## KU80, ATP-dependent DNA helicase 2 subunit KU80, Arabidopsis thaliana

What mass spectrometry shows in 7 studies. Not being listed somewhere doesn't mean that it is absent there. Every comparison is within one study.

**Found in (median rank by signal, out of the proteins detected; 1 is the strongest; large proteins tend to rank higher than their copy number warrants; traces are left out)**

- seedling | no. 2600 of 6000 (2 studies, 2300 to 2800)
- seed | no. 3100 of 7800 (1 study)
- whole plant | no. 4500 of 10000 (1 study)

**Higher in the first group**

- leaves of 28-day-old Arabidopsis thaliana plants | pNHP1 line vs wild type | 1.6x (n=3)
- leaves of 28-day-old Arabidopsis thaliana plants | pNHP2 line vs wild type | 1.8x (n=3)
- Arabidopsis thaliana plants | nitrogen starvation vs control with nitrogen, in atg5 knockout | quantified only in atg5 N starvation (n=4)
- Arabidopsis thaliana plants | nitrogen starvation vs control with nitrogen, in atg8 nine-gene mutant | quantified only in atg8 N starvation (n=4)

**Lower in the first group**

- seeds of Arabidopsis thaliana accession Col-0 | imbibed (48 h) vs freshly harvested seeds, polysomal fraction | 3.5x (n=3)
- seeds of Arabidopsis thaliana accession Cvi-0 vs seeds of Arabidopsis thaliana accession Col-0 | Cvi-0 vs Col-0, imbibed seeds, monosomal fraction | 2x (n=3)